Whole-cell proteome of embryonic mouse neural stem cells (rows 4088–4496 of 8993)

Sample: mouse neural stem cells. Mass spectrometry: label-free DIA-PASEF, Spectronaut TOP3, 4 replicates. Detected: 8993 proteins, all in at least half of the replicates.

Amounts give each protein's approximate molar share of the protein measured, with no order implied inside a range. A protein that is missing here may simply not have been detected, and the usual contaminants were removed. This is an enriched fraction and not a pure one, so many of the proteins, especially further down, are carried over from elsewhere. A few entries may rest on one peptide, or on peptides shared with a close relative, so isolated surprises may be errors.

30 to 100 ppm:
- Aar2 [Q9D2V5]
- Aasdhppt [Q9CQF6]	annotated in: cytoplasm and cytosol
- Aatf [Q9JKX4]	annotated in: nucleus and nucleolus
- Abcg2 [Q7TMS5]	annotated in: cell membrane and apical cell membrane
- Acap2 [Q6ZQK5]	annotated in: endosome membrane and cell membrane
- Acot1 [O55137]	annotated in: cytoplasm and cytosol
- Afg3l2 [Q8JZQ2]	annotated in: mitochondrion
- Agpat4 [Q8K4X7]	annotated in: endoplasmic reticulum
- Ak1 [Q9R0Y5]	annotated in: cytoplasm
- Amz2 [Q400C8]
- Anapc11 [Q9CPX9]	annotated in: cytoplasm and nucleus
- Araf [P04627]
- Arfgap3 [Q9D8S3]	annotated in: cytoplasm and Golgi
- Arhgap33 [Q80YF9]	annotated in: cell membrane
- Arih2 [Q9Z1K6]	annotated in: nucleus and cytoplasm
- Ark2n [Q8BH50]	annotated in: nucleus
- Atf1 [P81269]	annotated in: nucleus
- Atg7 [Q9D906]	annotated in: cytoplasm and preautophagosomal structure
- Atl1 [Q8BH66]	annotated in: endoplasmic reticulum and Golgi
- Aven [Q9D9K3]	annotated in: endomembrane system
- B3glct [Q8BHT6]	annotated in: endoplasmic reticulum
- Baiap2 [Q8BKX1]	annotated in: cytoplasm and membrane
- Bcl2l1 [Q64373]	annotated in: mitochondrion and nucleus
- Bloc1s3 [Q5U5M8]	annotated in: cytoplasm
- Blvra [Q9CY64]	annotated in: cytoplasm and cytosol
- Bmpr1a [P36895]	annotated in: cell membrane and cell surface
- Bola2 [Q8BGS2]	annotated in: cytoplasm and nucleus
- C2cd5 [Q7TPS5]	annotated in: cytoplasmic vesicle membrane and cytoplasm
- Cacfd1 [Q8BG21]	annotated in: cell membrane and vesicle
- Cadps [Q80TJ1]	annotated in: synapse and cytoplasmic vesicle
- Ccdc134 [Q8C7V8]	annotated in: endoplasmic reticulum and secreted
- Ccnb2 [P30276]
- Ccnl2 [Q9JJA7]	annotated in: nucleus and nucleoplasm
- Ccnt1 [Q9QWV9]	annotated in: nucleus
- Cd2ap [Q9JLQ0]	annotated in: cytoplasm and cytoskeleton
- Cd47 [Q61735]	annotated in: cell membrane
- Cdc37l1 [Q9CZP7]	annotated in: cytoplasm
- Cdca7l [Q922M5]	annotated in: cytoplasm and nucleus
- Cdk12 [Q14AX6]	annotated in: nucleus
- Cep78 [Q6IRU7]	annotated in: cytoplasm and cytoskeleton
- Chd7 [A2AJK6]	annotated in: nucleus
- Chmp6 [P0C0A3]	annotated in: endomembrane system and endosome membrane
- Cks1b [P61025]
- Cog3 [Q8CI04]	annotated in: Golgi
- Cog7 [Q3UM29]	annotated in: Golgi
- Col4a2 [P08122]	annotated in: secreted and extracellular space
- Commd5 [Q8R395]	annotated in: nucleus and cytoplasm
- Coq9 [Q8K1Z0]	annotated in: mitochondrion
- Cpd [O89001]	annotated in: cell membrane
- Cplx2 [P84086]	annotated in: cytoplasm and cytosol
- Cramp1 [Q6PG95]	annotated in: nucleus
- Cxxc1 [Q9CWW7]	annotated in: nucleus
- D8Ertd738e [Q8R1F0]
- Degs1 [O09005]	annotated in: mitochondrion and endoplasmic reticulum
- Dennd1a [Q8K382]	annotated in: cytoplasmic vesicle and clathrin-coated vesicle membrane
- Dffa [O54786]	annotated in: cytoplasm
- Dguok [Q9QX60]	annotated in: mitochondrion and cytoplasm
- Dlg3 [P70175]
- Dnal4 [Q9DCM4]	annotated in: cytoplasm and cytoskeleton
- Dnm3 [Q8BZ98]	annotated in: cytoplasm and cytoskeleton
- Dpm1 [O70152]	annotated in: endoplasmic reticulum
- Dpp9 [Q8BVG4]	annotated in: cytoplasm and cytosol
- Dyrk1a [Q61214]	annotated in: nucleus
- Ecd [Q9CS74]	annotated in: cytoplasm and nucleus
- Ei24 [Q61070]	annotated in: nucleus and cytoplasm
- Emc7 [Q9EP72]	annotated in: endoplasmic reticulum
- Emx1 [Q04742]	annotated in: nucleus
- Eno3 [P21550]	annotated in: cytoplasm
- Exoc6b [A6H5Z3]
- Fam110b [Q8C739]	annotated in: cytoplasm and cytoskeleton
- Fam120b [Q6RI63]	annotated in: nucleus
- Fcf1 [Q9CTH6]	annotated in: nucleus and nucleolus
- Fcho2 [Q3UQN2]	annotated in: membrane and clathrin-coated pit
- Fech [P22315]	annotated in: mitochondrion
- Fgd1 [P52734]	annotated in: cytoplasm and cell projection
- Fhip2a [Q8CDM8]
- Fhl3 [Q9R059]	annotated in: nucleus and cytoplasm
- Fkbp15 [Q6P9Q6]	annotated in: cytoplasm and cell projection
- Fnbp1 [Q80TY0]	annotated in: cytoplasm and cytoskeleton
- Foxj3 [Q8BUR3]	annotated in: nucleus
- Frem2 [Q6NVD0]	annotated in: cell membrane
- Fsd1 [Q7TPM6]	annotated in: cytoplasm and cytoskeleton
- Fut11 [Q8BHC9]	annotated in: endoplasmic reticulum
- Fzd2 [Q9JIP6]	annotated in: membrane and cell membrane
- Gaa [P70699]	annotated in: lysosome
- Gab1 [Q9QYY0]
- Ggps1 [Q9WTN0]	annotated in: cytoplasm and perinuclear region
- Gigyf1 [Q99MR1]
- Git2 [Q9JLQ2]
- Gja1 [P23242]	annotated in: cell membrane and cell junction
- Gmeb2 [P58929]	annotated in: nucleus and cytoplasm
- Golga7 [Q91W53]	annotated in: Golgi
- Gpm6a [P35802]	annotated in: cell membrane and cell projection
- Gpn2 [Q8VEJ1]
- Gpn3 [Q9D3W4]
- Gstk1 [Q9DCM2]	annotated in: mitochondrion
- H2ac21 [Q64522]	annotated in: nucleus and chromosome
- Haus1 [Q8BHX1]	annotated in: cytoplasm and cytoskeleton
- Hemk2 [Q6SKR2]	annotated in: nucleus
- Hibch [Q8QZS1]	annotated in: mitochondrion
- Icam2 [P35330]	annotated in: membrane and cell projection
- Ift172 [Q6VH22]	annotated in: cell projection and cilium
- Ift74 [Q8BKE9]	annotated in: cell projection and cilium
- Imp4 [Q8VHZ7]	annotated in: nucleus and nucleolus
- Ino80c [Q8BHA0]	annotated in: nucleus
- Insrr [Q9WTL4]	annotated in: membrane
- Ints15 [Q8BGA7]	annotated in: nucleus and chromosome
- Itga5 [P11688]	annotated in: cell membrane and cell junction
- Itgb8 [Q0VBD0]	annotated in: cell membrane
- Josd2 [Q9CR30]	annotated in: cytoplasm and cytosol
- Jup [Q02257]	annotated in: cell junction and adherens junction
- Katnb1 [Q8BG40]	annotated in: cytoplasm and cytoskeleton
- Kctd5 [Q8VC57]	annotated in: cytoplasm and cytosol
- Kdm5b [Q80Y84]	annotated in: nucleus
- Kif3b [Q61771]	annotated in: cytoplasm and cytoskeleton
- Knl1 [Q66JQ7]	annotated in: nucleus and chromosome
- L2hgdh [Q91YP0]	annotated in: mitochondrion
- Lamb1 [P02469]	annotated in: secreted and extracellular space
- Lats1 [Q8BYR2]	annotated in: cytoplasm and cytoskeleton
- Leng1 [Q9DB98]
- Leng8 [Q8CBY3]
- Lrp4 [Q8VI56]	annotated in: cell membrane
- Lrrc20 [Q8CI70]
- Lrrc41 [Q8K1C9]
- Lrrc42 [Q8R2U7]
- Lrrc8a [Q80WG5]	annotated in: cell membrane and lysosome
- Lsr [Q99KG5]	annotated in: cell membrane and cell junction
- Lyplal1 [Q3UFF7]	annotated in: cytoplasm and cytosol
- Maob [Q8BW75]	annotated in: mitochondrion
- Map6 [Q7TSJ2]	annotated in: cytoplasm and cytoskeleton
- Mapk7 [Q9WVS8]	annotated in: cytoplasm and nucleus
- Mapk8ip1 [Q9WVI9]	annotated in: cytoplasm and perinuclear region
- Mbtd1 [Q6P5G3]	annotated in: nucleus and chromosome
- Mcl1 [P97287]	annotated in: membrane and cytoplasm
- Mcts2 [Q9CQ21]	annotated in: cytoplasm
- Mea1 [Q64327]
- Mfsd10 [Q9D2V8]	annotated in: nucleus and cell membrane
- Mink1 [Q9JM52]	annotated in: cytoplasm and postsynaptic density
- Mpnd [Q3TV65]
- Mpzl1 [Q3TEW6]	annotated in: membrane
- Mras [O08989]	annotated in: cell membrane
- Mrpl16 [Q99N93]	annotated in: mitochondrion
- Mrpl58 [Q8R035]	annotated in: mitochondrion
- Mrps35 [Q8BJZ4]	annotated in: mitochondrion
- Mtif3 [Q9CZD5]	annotated in: mitochondrion
- Mtx2 [O88441]	annotated in: mitochondrion
- Mvb12b [Q6KAU4]	annotated in: endosome and late endosome membrane
- Myo5b [P21271]	annotated in: cytoplasm
- Nadk2 [Q8C5H8]	annotated in: mitochondrion
- Nagk [Q9QZ08]
- Ncbp3 [Q8BZR9]	annotated in: nucleus and cytoplasm
- Ncoa6 [Q9JL19]	annotated in: nucleus
- Ndufaf5 [A2APY7]	annotated in: mitochondrion
- Nek7 [Q9ES74]	annotated in: nucleus and cytoplasm
- Neo1 [P97798]	annotated in: cell membrane
- Nepro [Q8R2U2]	annotated in: nucleus and nucleolus
- Nfasc [Q810U3]	annotated in: cell membrane
- Nhlrc2 [Q8BZW8]	annotated in: cytoplasm and cytosol
- Nkap [Q9D0F4]	annotated in: nucleus
- Nmd3 [Q99L48]	annotated in: cytoplasm and nucleus
- Nme4 [Q9WV84]	annotated in: mitochondrion
- Nsa2 [Q9CR47]	annotated in: nucleus and nucleolus
- Nsl1 [Q8K305]	annotated in: nucleus and chromosome
- Nsmce1 [Q9D720]	annotated in: nucleus and chromosome
- Nuak2 [Q8BZN4]
- Ocrl [Q6NVF0]	annotated in: cytoplasmic vesicle and phagosome membrane
- Orc5 [Q9WUV0]	annotated in: nucleus and chromosome
- Papolg [Q6PCL9]	annotated in: nucleus
- Pcolce [Q61398]	annotated in: secreted
- Pex1 [Q5BL07]	annotated in: cytoplasm and cytosol
- Pggt1b [Q8BUY9]
- Phf8 [Q80TJ7]	annotated in: nucleus and nucleolus
- Phyhipl [Q8BGT8]
- Pi4kb [Q8BKC8]	annotated in: endomembrane system and mitochondrion
- Pias1 [O88907]	annotated in: nucleus and pml body
- Pip4k2c [Q91XU3]	annotated in: endoplasmic reticulum and cytoplasm
- Pisd [Q8BSF4]	annotated in: mitochondrion and cytoplasm
- Plcl2 [Q8K394]	annotated in: cytoplasm
- Plod1 [Q9R0E2]	annotated in: rough endoplasmic reticulum membrane
- Podxl [Q9R0M4]	annotated in: apical cell membrane and cell projection
- Pon2 [Q62086]	annotated in: membrane
- Ppfia2 [Q8BSS9]	annotated in: cytoplasm and cell surface
- Ppm1f [Q8CGA0]
- Ppp1r1a [Q9ERT9]
- Prkab1 [Q9R078]
- Prkcd [P28867]	annotated in: cytoplasm and perinuclear region
- Prkdc [P97313]	annotated in: nucleus and nucleolus
- Prmt6 [Q6NZB1]	annotated in: nucleus
- Prpf18 [Q8BM39]	annotated in: nucleus
- Prxl2b [Q9DB60]	annotated in: cytoplasm and cytosol
- Psmb7 [P70195]	annotated in: cytoplasm and nucleus
- Psmg4 [P0C7N9]
- Pten [O08586]	annotated in: cytoplasm and nucleus
- Ptgis [O35074]	annotated in: endoplasmic reticulum
- Ptpru [B1AUH1]	annotated in: cell junction and cell membrane
- Pus3 [Q9JI38]	annotated in: nucleus
- Q9CYI0 (Protein Njmu-R1)
- R3hcc1 [Q8BSI6]
- Rab12 [P35283]	annotated in: recycling endosome membrane and lysosome
- Rab33a [P97950]	annotated in: cell membrane
- Rab39b [Q8BHC1]	annotated in: cell membrane and cytoplasmic vesicle membrane
- Rabep1 [O35551]	annotated in: cytoplasm and early endosome
- Rap2b [P61226]	annotated in: recycling endosome membrane
- Reep5 [Q60870]	annotated in: endoplasmic reticulum and sarcoplasmic reticulum membrane
- Reep6 [Q9JM62]	annotated in: endoplasmic reticulum and cytoplasmic vesicle
- Rex1bd [Q9CYZ6]
- Rhbdd2 [Q8VEK2]	annotated in: Golgi
- Rhoc [Q62159]	annotated in: cell membrane and cleavage furrow
- Ric8b [Q80XE1]	annotated in: cytoplasm and cell cortex
- Rilpl1 [Q9JJC6]	annotated in: cytoplasm and cytosol
- Rmnd5a [Q80YQ8]	annotated in: nucleus and nucleoplasm
- Rnasel [Q05921]	annotated in: cytoplasm and mitochondrion
- Rnf25 [Q9QZR0]	annotated in: cytoplasm
- Rsbn1 [Q80T69]	annotated in: nucleus
- Sapcd2 [Q9D818]	annotated in: cytoplasm and nucleus
- Sash1 [P59808]	annotated in: cytoplasm
- Scd1 [P13516]	annotated in: endoplasmic reticulum and microsome membrane
- Scfd2 [Q8BTY8]
- Sde2 [Q8K1J5]	annotated in: nucleus and cytoplasm
- Sema5b [Q60519]	annotated in: membrane
- Sephs2 [P97364]
- Serpini1 [O35684]	annotated in: secreted and cytoplasmic vesicle
- Sestd1 [Q80UK0]
- Sh3kbp1 [Q8R550]	annotated in: cytoplasm and cytoskeleton
- Shroom2 [A2ALU4]	annotated in: apical cell membrane and cell junction
- Sin3b [Q62141]	annotated in: nucleus
- Ska1 [Q9CPV1]	annotated in: cytoplasm and cytoskeleton
- Slc1a3 [P56564]	annotated in: cell membrane
- Slc27a1 [Q60714]	annotated in: cell membrane and mitochondrion
- Slc30a7 [Q9JKN1]	annotated in: Golgi and cytoplasmic vesicle
- Slu7 [Q8BHJ9]	annotated in: nucleus and cytoplasm
- Smc6 [Q924W5]	annotated in: nucleus and chromosome
- Smim20 [D3Z7Q2]	annotated in: mitochondrion and secreted
- Smyd5 [Q3TYX3]	annotated in: cytoplasm
- Snrk [Q8VDU5]	annotated in: nucleus
- Spata2 [Q8K004]	annotated in: cytoplasm and nucleus
- Stk3 [Q9JI10]	annotated in: cytoplasm and nucleus
- Stmn3 [O70166]	annotated in: Golgi and cell projection
- Stxbp4 [Q9WV89]	annotated in: cytoplasm
- Stxbp6 [Q8R3T5]	annotated in: cytoplasm and membrane
- Sumo3 [Q9Z172]	annotated in: cytoplasm and nucleus
- Syap1 [Q9D5V6]	annotated in: cytoplasm and perinuclear region
- Taf5l [Q91WQ5]	annotated in: nucleus
- Tbc1d4 [Q8BYJ6]	annotated in: cytoplasm
- Tbcel [Q8C5W3]	annotated in: cytoplasm and cytoskeleton
- Tcp11l1 [Q8BTG3]
- Tdrkh [Q80VL1]	annotated in: cytoplasm and mitochondrion
- Ten1 [Q9D7K2]	annotated in: nucleus and chromosome
- Tfcp2 [Q9ERA0]	annotated in: nucleus
- Thada [A8C756]
- Timm21 [Q8CCM6]	annotated in: mitochondrion
- Timmdc1 [Q8BUY5]	annotated in: mitochondrion
- Tipin [Q91WA1]	annotated in: cytoplasm and nucleus
- Tmem30a [Q8VEK0]	annotated in: membrane and cell membrane
- Tmem97 [Q8VD00]	annotated in: rough endoplasmic reticulum membrane and nucleus
- Tnrc6b [Q8BKI2]	annotated in: cytoplasm and p-body
- Tor1a [Q9ER39]	annotated in: endoplasmic reticulum and nucleus
- Trappc12 [Q8K2L8]	annotated in: endoplasmic reticulum and nucleus
- Trappc2 [Q9CQP2]	annotated in: cytoplasm and perinuclear region
- Trappc6b [Q9D289]	annotated in: Golgi and endoplasmic reticulum
- Trmt12 [Q8BG71]
- Trnau1ap [Q80VC6]	annotated in: nucleus and cytoplasm
- Tspan14 [Q8QZY6]	annotated in: cell membrane
- Ttc9c [Q810A3]
- Tut1 [Q8R3F9]	annotated in: nucleus and nucleolus
- Txndc15 [Q6P6J9]	annotated in: cell projection and cilium membrane
- Ube2g2 [P60605]	annotated in: endoplasmic reticulum and lipid droplet
- Ugdh [O70475]
- Unc119 [Q9Z2R6]	annotated in: cytoplasm and cytoskeleton
- Utp6 [Q8VCY6]	annotated in: nucleus and nucleolus
- Vmp1 [Q99KU0]	annotated in: endoplasmic reticulum and cell membrane
- Vps50 [Q8CI71]	annotated in: recycling endosome and membrane
- Wasf2 [Q8BH43]	annotated in: cytoplasm and cytoskeleton
- Washc5 [Q8C2E7]	annotated in: cytoplasm and cytosol
- Wdr4 [Q9EP82]	annotated in: nucleus and chromosome
- Wdr41 [Q3UDP0]	annotated in: cytoplasm
- Wdr90 [Q6ZPG2]	annotated in: cytoplasm and cytoskeleton
- Wnk2 [Q3UH66]	annotated in: cytoplasm and cell membrane
- Wrnip1 [Q91XU0]	annotated in: nucleus and cytoplasm
- Yes1 [Q04736]	annotated in: cell membrane and cytoplasm
- Zfyve19 [Q9DAZ9]	annotated in: cytoplasm and cytoskeleton
- Znf281 [Q99LI5]	annotated in: nucleus
- Znf532 [Q6NXK2]	annotated in: nucleus
- Znf768 [Q8R0T2]	annotated in: nucleus and chromosome
- Znhit2 [Q9QY66]
- Zswim8 [Q3UHH1]	annotated in: cytoplasm and cytosol
- Zyg11b [Q3UFS0]

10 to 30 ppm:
- Alg11 [Q3TZM9]	annotated in: endoplasmic reticulum
- Amt [Q8CFA2]	annotated in: mitochondrion
- Appbp2 [Q9DAX9]	annotated in: nucleus and cytoplasm
- Atf2 [P16951]	annotated in: nucleus and cytoplasm
- Camk2a [P11798]	annotated in: cytoplasm and synapse
- Camkv [Q3UHL1]	annotated in: cell membrane and cytoplasmic vesicle membrane
- Cbfa2t2 [O70374]	annotated in: nucleus
- Cd151 [O35566]	annotated in: cell membrane
- Cdh12 [Q5RJH3]	annotated in: cell membrane
- Cdip1 [Q9DB75]	annotated in: late endosome membrane and lysosome
- Cdk2ap1 [O35207]	annotated in: nucleus and chromosome
- Chtf8 [P0CG15]	annotated in: nucleus
- Cnot4 [Q8BT14]	annotated in: cytoplasm and nucleus
- Cox7a2l [Q61387]	annotated in: mitochondrion
- Creb5 [Q8K1L0]	annotated in: nucleus
- Cuta [Q9CQ89]
- Ddx55 [Q6ZPL9]	annotated in: nucleus and nucleoplasm
- Dennd5a [Q6PAL8]	annotated in: Golgi
- Desi1 [Q9CQT7]	annotated in: cytoplasm and nucleus
- Dmrt3 [Q80WT2]	annotated in: nucleus
- Dnttip1 [Q99LB0]	annotated in: nucleus
- Dpcd [Q8BPA8]
- Echdc1 [Q9D9V3]	annotated in: cytoplasm and cytosol
- Elf2 [Q9JHC9]	annotated in: nucleus
- Fam169a [Q5XG69]	annotated in: nucleus
- Fam91a1 [Q3UVG3]	annotated in: Golgi and cytoplasmic vesicle
- Gatd1 [Q8BFQ8]	annotated in: secreted and early endosome
- Gdap1l1 [Q8VE33]
- Gne [Q91WG8]	annotated in: cytoplasm and cytosol
- Gnptab [Q69ZN6]	annotated in: Golgi
- Gosr1 [O88630]	annotated in: Golgi
- Gosr2 [O35166]	annotated in: Golgi and endoplasmic reticulum
- Gpbp1 [Q6NXH3]	annotated in: nucleus
- Gpsm2 [Q8VDU0]	annotated in: cytoplasm and cell cortex
- Gstm2 [P15626]	annotated in: cytoplasm
- Hectd3 [Q3U487]	annotated in: cytoplasm and perinuclear region
- Herc4 [Q6PAV2]	annotated in: cytoplasm and cytosol
- Hes5 [P70120]	annotated in: nucleus
- Hmces [Q8R1M0]	annotated in: chromosome
- Hmox1 [P14901]	annotated in: endoplasmic reticulum
- Ift22 [Q9DAI2]	annotated in: cell projection and cilium
- Kif7 [B7ZNG0]	annotated in: cell projection and cilium
- Kifap3 [P70188]
- Kri1 [Q8VDQ9]
- Lamb2 [Q61292]	annotated in: secreted and extracellular space
- Lmna [P48678]	annotated in: nucleus and nucleoplasm
- Maea [Q4VC33]	annotated in: cytoplasm and nucleus
- Me1 [P06801]	annotated in: cytoplasm
- Med13 [Q5SWW4]	annotated in: nucleus
- Med27 [Q9DB40]	annotated in: nucleus
- Mettl5 [Q8K1A0]	annotated in: nucleus and presynapse
- Micos10 [Q7TNS2]	annotated in: mitochondrion
- Mospd1 [Q8VEL0]	annotated in: endoplasmic reticulum and Golgi
- Mrpl49 [Q9CQ40]	annotated in: mitochondrion
- Mtif2 [Q91YJ5]	annotated in: mitochondrion
- Mtres1 [Q9CQF4]	annotated in: mitochondrion
- Myo1c [Q9WTI7]	annotated in: cytoplasm and nucleus
- Nacad [Q5SWP3]	annotated in: cytoplasm and nucleus
- Niban2 [Q8R1F1]	annotated in: cytoplasm and cytosol
- Nlgn3 [Q8BYM5]	annotated in: cell membrane and synapse
- Nop10 [Q9CQS2]	annotated in: nucleus and nucleolus
- Nopchap1 [Q9CX66]	annotated in: nucleus
- Nr2f2 [P43135]	annotated in: nucleus
- Otx1 [P80205]	annotated in: nucleus
- Pcbd2 [Q9CZL5]
- Pdia5 [Q921X9]	annotated in: endoplasmic reticulum
- Phf21a [Q6ZPK0]	annotated in: nucleus
- Phkb [Q7TSH2]	annotated in: cell membrane
- Phldb2 [Q8K1N2]	annotated in: cytoplasm and membrane
- Polr1f [Q78WZ7]	annotated in: nucleus and nucleolus
- Prkd2 [Q8BZ03]	annotated in: cytoplasm and cell membrane
- Ptges2 [Q8BWM0]	annotated in: Golgi and nucleus
- Ptgr1 [Q91YR9]	annotated in: cytoplasm
- Pxn [Q8VI36]	annotated in: cytoplasm and cytoskeleton
- Q91WE4 (UPF0729 protein C18orf32 homolog)	annotated in: endoplasmic reticulum and lipid droplet
- Rab2b [P59279]	annotated in: cell membrane and endoplasmic reticulum
- Rab33b [O35963]	annotated in: Golgi and preautophagosomal structure membrane
- Rab4a [P56371]	annotated in: membrane and cytoplasm
- Rabggtb [P53612]
- Recql [Q9Z129]	annotated in: nucleus
- Rictor [Q6QI06]	annotated in: cell membrane and endoplasmic reticulum
- Riok2 [Q9CQS5]	annotated in: cytoplasm
- Rnf168 [Q80XJ2]	annotated in: nucleus
- Rpgr [Q9R0X5]	annotated in: Golgi and cytoplasm
- S100a6 [P14069]	annotated in: nucleus and cytoplasm
- Scly [Q9JLI6]	annotated in: cytoplasm and cytosol
- Sco1 [Q5SUC9]	annotated in: mitochondrion
- Septin8 [Q8CHH9]	annotated in: cytoplasm and cytoskeleton
- Setd7 [Q8VHL1]	annotated in: nucleus and chromosome
- Shprh [Q7TPQ3]
- Slc20a2 [Q80UP8]	annotated in: cell membrane and apical cell membrane
- Slc25a20 [Q9Z2Z6]	annotated in: mitochondrion
- Slc27a4 [Q91VE0]	annotated in: endoplasmic reticulum
- Slc38a7 [Q8BWH0]	annotated in: lysosome and cell projection
- Smg6 [P61406]	annotated in: nucleus and nucleolus
- Snx4 [Q91YJ2]	annotated in: early endosome and early endosome membrane
- Sos1 [Q62245]
- Spc25 [Q3UA16]	annotated in: nucleus and chromosome
- Specc1 [Q5SXY1]	annotated in: nucleus and membrane
- Stau2 [Q8CJ67]	annotated in: cytoplasm and nucleus
- Ston2 [Q8BZ60]	annotated in: cytoplasm and membrane
- Stxbp3 [Q60770]	annotated in: cytoplasm and cytosol
- Synj1 [Q8CHC4]	annotated in: cytoplasm and perinuclear region
- Tax1bp3 [Q9DBG9]	annotated in: cytoplasm and nucleus
- Tbc1d1 [Q60949]	annotated in: nucleus
- Tm9sf1 [Q9DBU0]	annotated in: lysosome and cytoplasmic vesicle
- Tmem131l [Q3U3D7]	annotated in: cell membrane and endoplasmic reticulum
- Top2a [Q01320]	annotated in: cytoplasm and nucleus
- Tpbg [Q9Z0L0]	annotated in: cell membrane
- Trabd [Q99JY4]
- Trim27 [Q62158]	annotated in: nucleus and cytoplasm
- Trim32 [Q8CH72]	annotated in: cytoplasm
- Tst [P52196]	annotated in: mitochondrion
- Ttc28 [Q80XJ3]	annotated in: cytoplasm and cytoskeleton
- Ttpal [Q9D3D0]
- Vamp7 [P70280]	annotated in: cytoplasmic vesicle and secretory vesicle membrane
- Vav2 [Q60992]
- Vezt [Q3ZK22]	annotated in: cell membrane and cell projection
- Washc3 [Q9CR27]	annotated in: early endosome
- Wdr45b [Q9CR39]	annotated in: preautophagosomal structure and lysosome
- Zmiz1 [Q6P1E1]	annotated in: nucleus and nucleoplasm
- Znf146 [Q8BQN6]	annotated in: nucleus